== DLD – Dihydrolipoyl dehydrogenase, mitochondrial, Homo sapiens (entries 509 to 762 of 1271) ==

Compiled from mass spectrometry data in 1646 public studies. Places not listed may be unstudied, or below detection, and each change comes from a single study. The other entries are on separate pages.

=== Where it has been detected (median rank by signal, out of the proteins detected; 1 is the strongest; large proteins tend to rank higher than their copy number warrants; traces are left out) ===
* OVSAHO cells  no. 600 of 5000 (1 study)
* NUGC cells  no. 410 of 2200 (1 study)
* HEL cells  no. 640 of 5500 (1 study)
* embryonic stem cells  no. 730 of 7100 (6 studies, 360 to 1200)
* LUHMES cells  no. 590 of 4700 (2 studies, 310 to 880)
* WI-38 cells  no. 430 of 2500 (1 study)
* temporal cortex  no. 600 of 4800 (2 studies, 450 to 750)
* occipital artery  no. 560 of 4200 (1 study)
* MRC-5 cells (Homo sapiens with Simian adenovirus Y25 with Severe acute respiratory syndrome coronavirus 2)  no. 670 of 5900 (1 study)
* SUM159PT cells  no. 650 of 5600 (6 studies, 300 to 3600)
* embryoid bodies  no. 740 of 7200 (1 study)
* bronchial epithelial cells  no. 530 of 3700 (3 studies, 430 to 640)
* mesangial cells  no. 720 of 6800 (1 study)
* dermal lymphatic endothelial cells  no. 590 of 4600 (1 study)
* liver endothelial cells  no. 800 of 8400 (1 study)
* pericytes (Homo sapiens with Severe acute respiratory syndrome coronavirus 2)  no. 700 of 6500 (1 study)
* lymphoblastoid cells  no. 530 of 3600 (2 studies)
* HEK293T cells (Homo sapiens with Human immunodeficiency virus 1)  no. 250 of 800 (1 study)
* colon organoids  no. 510 of 3300 (3 studies, 450 to 1100)
* prostate tumor xenograft  no. 340 of 1500 (1 study)
* kidney endothelial cells  no. 810 of 8500 (1 study)
* KM12C cells  no. 720 of 6800 (1 study)
* PL45 cells  no. 440 of 2500 (1 study)
* liver microtissues  no. 320 of 1300 (1 study)
* NCI-H838 cells  no. 500 of 3100 (1 study)
* CHME3 cells  no. 540 of 3800 (1 study)
* HMEC-1 cells  no. 510 of 3300 (1 study)
* RMG-1 cells  no. 450 of 2500 (1 study)
* memory T cells  no. 660 of 5500 (1 study)
* cardiac endothelial cells  no. 820 of 8400 (1 study)
* ACH-3P cells  no. 450 of 2600 (1 study)
* HaCaT cells  no. 430 of 2300 (10 studies, middle half 350 to 580)
* fibroblasts (Homo sapiens with Human betaherpesvirus 5)  no. 740 of 6900 (1 study)
* osteoblasts  no. 750 of 7100 (1 study)
* honeycomb cyst airway  no. 530 of 3500 (1 study)
* lentoid bodies  no. 840 of 8700 (1 study)
* ovarian clear cell carcinoma cells  no. 700 of 6100 (1 study)
* lung endothelial cells  no. 830 of 8500 (1 study)
* OCI-Ly1 cells  no. 800 of 7900 (1 study)
* T47D cells  no. 590 of 4300 (8 studies, middle half 550 to 630)
* 1BR3-hTERT cells  no. 770 of 7400 (1 study)
* BPH1 cells  no. 360 of 1600 (1 study)
* distal colon  no. 360 of 1600 (1 study)
* MUTZ-3 cells  no. 590 of 4200 (1 study)
* bone marrow mesenchymal progenitor cells  no. 540 of 3500 (1 study)
* lung  no. 520 of 3200 (10 studies, middle half 440 to 640)
* LS174T cells  no. 630 of 4700 (2 studies, 530 to 740)
* lung tumor  no. 640 of 4700 (5 studies, 420 to 870)
* KURAMOCHI cells  no. 660 of 5100 (1 study)
* HFFF-TERT fibroblasts (Homo sapiens with Human betaherpesvirus 5)  no. 780 of 7000 (2 studies, 580 to 970)
* SUIT-2.028 cells  no. 390 of 1700 (1 study)
* HEK293T cells (Homo sapiens with Human immunodeficiency virus 2)  no. 270 of 820 (1 study)
* triple-negative breast cancer cells  no. 440 of 2300 (1 study)
* tubulointerstitium  no. 330 of 1300 (1 study)
* 2102Ep cells  no. 530 of 3200 (1 study)
* intermediate monocytes  no. 600 of 4100 (1 study)
* lung microvascular endothelial cells  no. 640 of 4600 (1 study)
* CD8+ CAR-T cells  no. 750 of 6400 (1 study)
* MDA-MB-231 cells  no. 610 of 4100 (40 studies, middle half 480 to 690)
* Capan-2 cells  no. 460 of 2400 (3 studies, 420 to 740)
* HPAC cells  no. 460 of 2400 (3 studies, 440 to 880)
* BeWo b30 cells  no. 600 of 4000 (1 study)
* HFF-1 cells (Homo sapiens with Monkeypox virus)  no. 520 of 3000 (1 study)
* KBM-7 cells  no. 830 of 7500 (1 study)
* Calu-3 cells (Homo sapiens with Severe acute respiratory syndrome coronavirus 2)  no. 820 of 7400 (4 studies, 550 to 880)
* A549-hACE2 cells  no. 780 of 6700 (1 study)
* blood outgrowth endothelial cells  no. 880 of 8300 (1 study)
* colorectal tumor  no. 610 of 4000 (5 studies, 330 to 2600)
* neural progenitor cells  no. 730 of 5700 (5 studies, 280 to 1000)
* T24 cells  no. 770 of 6400 (2 studies, 530 to 1000)
* tumor-associated macrophages  no. 660 of 4700 (2 studies, 110 to 1200)
* appendix  no. 440 of 2000 (1 study)
* 143B cells  no. 650 of 4500 (1 study)
* dental pulp stem cells  no. 640 of 4400 (1 study)
* exocrine pancreas parenchyma  no. 480 of 2500 (1 study)
* A375 cells  no. 720 of 5500 (15 studies, middle half 520 to 850)
* pleura  no. 730 of 5500 (1 study)
* anterior lens capsule  no. 720 of 5500 (1 study)
* OECM-1 cells  no. 800 of 6700 (1 study)
* RC-K8 cells  no. 870 of 7800 (1 study)
* AC16 cells  no. 790 of 6500 (2 studies, 500 to 1100)
* AC16 cells (Homo sapiens with Severe acute respiratory syndrome coronavirus 2)  no. 660 of 4400 (1 study)
* naive pluripotent stem cells  no. 650 of 4300 (1 study)
* LN-229 cells  no. 530 of 2900 (1 study)
* bone marrow mesenchymal stem cells  no. 630 of 4000 (3 studies, 330 to 1000)
* alveolar type 2 epithelial cells  no. 510 of 2600 (1 study)
* HUVEC-CS cells  no. 770 of 5900 (1 study)
* thymus  no. 550 of 3100 (1 study)
* UM-UC-3 cells  no. 650 of 4100 (2 studies, 520 to 770)
* H226 cells  no. 560 of 3100 (1 study)
* Burkitt lymphoma tumor  no. 700 of 4900 (1 study)
* white matter  no. 450 of 2000 (6 studies, 160 to 1500)
* nasal mucosa  no. 490 of 2400 (2 studies, 460 to 530)
* VL-17A cells  no. 790 of 6100 (1 study)
* DU145 cells  no. 790 of 6200 (2 studies, 660 to 930)
* breast tumor  no. 570 of 3200 (9 studies, middle half 390 to 620)
* iPSC-derived neuronal cells  no. 880 of 7600 (1 study)
* jejunal mucosa  no. 810 of 6400 (1 study)
* hepatic progenitor cells  no. 590 of 3400 (1 study)
* aortic smooth muscle cells  no. 730 of 5300 (1 study)
* hepatic stellate cells  no. 810 of 6400 (1 study)
* BJ-5ta cells  no. 810 of 6400 (1 study)
* Tig120 fibroblasts  no. 600 of 3500 (1 study)
* A549-hACE2 cells (Homo sapiens with Severe acute respiratory syndrome coronavirus 2)  no. 830 of 6700 (1 study)
* neuroepithelial stem cells  no. 580 of 3200 (1 study)
* iPS cells  no. 590 of 3400 (5 studies, 570 to 1000)
* BJ fibroblasts  no. 510 of 2500 (1 study)
* HGEK-16 gingival keratinocytes (Homo sapiens with Aggregatibacter actinomycetemcomitans)  no. 590 of 3300 (1 study)
* Merkel cell carcinoma xenograft tumor (Homo sapiens with Mus musculus)  no. 1100 of 11000 (1 study)
* chorionic villi  no. 350 of 1100 (2 studies, 180 to 520)
* ACHN cells  no. 600 of 3400 (1 study)
* CFPAC-1 cells  no. 480 of 2200 (2 studies, 400 to 570)
* neural stem cells  no. 950 of 8400 (2 studies, 860 to 1000)
* LM3 cells  no. 760 of 5300 (1 study)
* SNU-423 cells  no. 850 of 6600 (1 study)
* T cells  no. 650 of 3700 (7 studies, 390 to 710)
* COR-L24 cells  no. 980 of 8500 (1 study)
* SGBS preadipocytes  no. 540 of 2600 (1 study)
* OCI-AML3 cells  no. 700 of 4300 (3 studies, 340 to 1200)
* U2OS cells  no. 740 of 4800 (20 studies, middle half 580 to 900)
* iPSC-derived cortical neurons  no. 780 of 5500 (2 studies, 430 to 1100)
* HFFF-TERT fibroblasts (Homo sapiens with human cytomegalovirus)  no. 810 of 5800 (1 study)
* cortical neurons  no. 500 of 2200 (1 study)
* monocytes  no. 580 of 2900 (4 studies, 250 to 770)
* skin fibroblasts  no. 670 of 3900 (8 studies, middle half 550 to 790)
* Panc 10.05 cells  no. 800 of 5500 (1 study)
* platelets  no. 600 of 3100 (7 studies, 450 to 1000)
* differentiated SH-SY5Y cells  no. 390 of 1300 (1 study)
* HepAD38 cells  no. 720 of 4400 (1 study)
* A673 cells  no. 830 of 5900 (2 studies, 440 to 1200)
* SET-2 cells  no. 830 of 5900 (1 study)
* ileum  no. 650 of 3500 (1 study)
* epidermis  no. 470 of 1900 (5 studies, 360 to 1400)
* olfactory mucosa  no. 630 of 3300 (1 study)
* HGEK-16 gingival keratinocytes (Homo sapiens with Aggregatibacter aphrophilus)  no. 630 of 3300 (1 study)
* SNU-387 cells  no. 870 of 6300 (2 studies, 670 to 1100)
* H1944 cells  no. 570 of 2700 (1 study)
* intestinal organoid monolayers (Homo sapiens with microbial community)  no. 880 of 6300 (1 study)
* RPTEC/TERT1 cells  no. 640 of 3300 (2 studies, 550 to 730)
* HSB-2 cells  no. 640 of 3300 (1 study)
* brain microvascular endothelial cells  no. 770 of 4900 (5 studies, 690 to 1500)
* OCI cells  no. 590 of 2900 (1 study)
* HPDE cells  no. 560 of 2500 (1 study)
* giant cell tumor of bone cells  no. 930 of 7000 (1 study)
* meningioma  no. 440 of 1600 (2 studies, 330 to 560)
* ileal surface epithelium  no. 360 of 1100 (1 study)
* KARPAS-45 cells  no. 640 of 3400 (1 study)
* tumor pericytes  no. 830 of 5600 (1 study)
* conventional CD4+ T cells  no. 610 of 3000 (1 study)
* trophoblast stem cells  no. 810 of 5200 (2 studies, 770 to 850)
* U-87 MG cells  no. 800 of 5200 (4 studies, 630 to 1400)
* breast  no. 530 of 2300 (6 studies, 330 to 810)
* SU-DIPGXIII cells  no. 580 of 2600 (1 study)
* MOLT-16 cells  no. 650 of 3400 (1 study)
* Caki-1 cells  no. 530 of 2200 (3 studies, 490 to 720)
* dermal fibroblasts  no. 830 of 5300 (10 studies, middle half 600 to 1100)
* sweat  no. 340 of 920 (2 studies, 340 to 350)
* HGEK-16 gingival keratinocytes (Homo sapiens with Aggregatibacter aphrophilus with Aggregatibacter actinomycetemcomitans)  no. 650 of 3300 (1 study)
* ChiPS4 cells  no. 700 of 3900 (1 study)
* HD-MB03 cells  no. 750 of 4300 (2 studies, 610 to 880)
* CD8+ T cells  no. 550 of 2400 (4 studies, 380 to 600)
* regulatory T cells  no. 630 of 3100 (1 study)
* fibroblasts  no. 860 of 5700 (6 studies, 450 to 1100)
* naive B cells  no. 660 of 3300 (2 studies, 620 to 690)
* HCA2 fibroblasts  no. 510 of 2000 (1 study)
* RPE1 cells  no. 620 of 3000 (6 studies, 240 to 930)
* NCI-H1650 cells  no. 660 of 3300 (1 study)
* B cells  no. 620 of 2900 (3 studies, 540 to 1400)
* astrocytes  no. 730 of 4000 (3 studies, 210 to 930)
* PEER cells  no. 670 of 3400 (1 study)
* coronary artery endothelial cells  no. 720 of 3900 (4 studies, 360 to 1200)
* rectal cancer  no. 730 of 4000 (1 study)
* epidermis of skin equivalent  no. 710 of 3700 (1 study)
* glioblastoma tumor  no. 660 of 3100 (1 study)
* carotid artery  no. 550 of 2200 (1 study)
* TEX cells  no. 970 of 6800 (1 study)
* teratoma  no. 690 of 3400 (1 study)
* temporal artery  no. 770 of 4200 (1 study)
* myospheres  no. 590 of 2500 (1 study)
* HFF-1 cells  no. 820 of 4700 (4 studies, 540 to 980)
* intestine  no. 560 of 2200 (1 study)
* cardiac fibroblasts  no. 680 of 3200 (2 studies, 570 to 780)
* liver metastasis  no. 1000 of 7000 (1 study)
* iPSC-derived cardiomyocyte differentiation culture  no. 800 of 4400 (1 study)
* KM12SM cells  no. 990 of 6700 (1 study)
* KG-1a cells  no. 940 of 6000 (1 study)
* iris  no. 640 of 2800 (1 study)
* HCC1937 cells  no. 780 of 4100 (1 study)
* MSTO-211H spheroids  no. 230 of 360 (1 study)
* glomerulus  no. 520 of 1800 (4 studies, 380 to 760)
* duodenum  no. 440 of 1300 (2 studies, 380 to 500)
* MelJuSo cells  no. 870 of 5000 (2 studies, 460 to 1300)
* NCI-H929 cells  no. 1100 of 8500 (1 study)
* Huh-7 Lunet cells  no. 640 of 2700 (1 study)
* cytotrophoblast progenitor cells  no. 670 of 2900 (1 study)
* MRC-5 cells  no. 740 of 3600 (2 studies, 640 to 840)
* C1R cells  no. 590 of 2200 (1 study)
* HFE cells  no. 510 of 1700 (1 study)
* OCI-AML2 cells  no. 910 of 5200 (2 studies, 570 to 1200)
* induced regulatory T cells  no. 740 of 3500 (1 study)
* meninges  no. 660 of 2800 (2 studies, 320 to 1000)
* testicular peritubular cells  no. 640 of 2600 (2 studies, 460 to 810)
* femoral artery  no. 760 of 3600 (1 study)
* myotubes  no. 640 of 2500 (3 studies, 230 to 1200)
* blood neutrophils  no. 750 of 3500 (10 studies, middle half 490 to 820)
* pelvis bone marrow  no. 940 of 5500 (1 study)
* amniotic fluid cells  no. 600 of 2200 (2 studies, 330 to 880)
* KGN cells  no. 820 of 4100 (3 studies, 560 to 1100)
* neural stem cell spheroids  no. 660 of 2600 (1 study)
* LOUCY cells  no. 770 of 3600 (1 study)
* umbilical vein endothelial cells  no. 820 of 4100 (6 studies, 390 to 880)
* vertebra  no. 970 of 5700 (1 study)
* fibroblasts (Homo sapiens with Murine respirovirus)  no. 1100 of 7300 (1 study)
* SKOV3-IP1 cells  no. 1000 of 6300 (1 study)
* cortical plate  no. 660 of 2600 (1 study)
* podocytes  no. 670 of 2700 (2 studies, 430 to 900)
* thrombus  no. 540 of 1800 (2 studies, 320 to 760)
* brain parenchyma  no. 310 of 570 (1 study)
* IMR-90 cells  no. 1100 of 7500 (1 study)
* bone marrow stromal cells  no. 690 of 2800 (2 studies, 430 to 960)
* glomeruli  no. 520 of 1600 (3 studies, 510 to 640)
* circulating osteoprogenitor cells  no. 700 of 2900 (1 study)
* D283 Med cells  no. 1300 of 9600 (1 study)
* HPB-ALL cells  no. 750 of 3200 (1 study)
* small airway  no. 680 of 2600 (1 study)
* epithelium overlying fibroblastic foci  no. 670 of 2500 (1 study)
* thyroid gland  no. 840 of 4000 (3 studies, 460 to 940)
* pelvis  no. 980 of 5400 (1 study)
* UMRC-2 cells  no. 660 of 2400 (1 study)
* HFE145 cells  no. 660 of 2400 (1 study)
* Caki-2 cells  no. 610 of 2100 (2 studies, 580 to 650)
* DLD-1 cells  no. 830 of 3800 (9 studies, middle half 670 to 1100)
* mitral valve  no. 580 of 1900 (2 studies, 530 to 630)
* HGEK-16 gingival keratinocytes  no. 750 of 3100 (1 study)
* intervertebral disc  no. 500 of 1400 (1 study)
* MDA-MB-231-LM2 cells  no. 1000 of 5600 (1 study)
* JHOC-5 cells  no. 1100 of 6900 (2 studies, 1000 to 1200)
* NCH82 cells  no. 690 of 2600 (1 study)
* dermal microvascular endothelial cells  no. 1100 of 6700 (2 studies, 750 to 1500)
* P12-ICHIKAWA cells  no. 790 of 3300 (1 study)
* intracellular in epithelial cells (Pseudomonas aeruginosa with Homo sapiens)  no. 890 of 4200 (1 study)
* K029A cells  no. 1100 of 6600 (1 study)
* intrahepatic cholangiocarcinoma cell lines  no. 710 of 2700 (1 study)
* 786-O cells  no. 450 of 1100 (4 studies, 35 to 850)
* adipose-derived stem cells  no. 760 of 3100 (1 study)
* low-density neutrophils  no. 780 of 3200 (1 study)
* MCF7-TR cells  no. 490 of 1300 (1 study)
* lymph node  no. 620 of 2000 (1 study)
* esophagus  no. 730 of 2800 (6 studies, 260 to 990)
* SCaBER cells  no. 1000 of 5400 (1 study)
* CD3+ T cells  no. 780 of 3100 (1 study)
* HK-2 cells  no. 950 of 4600 (2 studies, 610 to 1300)
* ARPE-19 cells  no. 1100 of 6600 (2 studies, 1100 to 1200)
* activated CD4+ T cells  no. 830 of 3400 (1 study)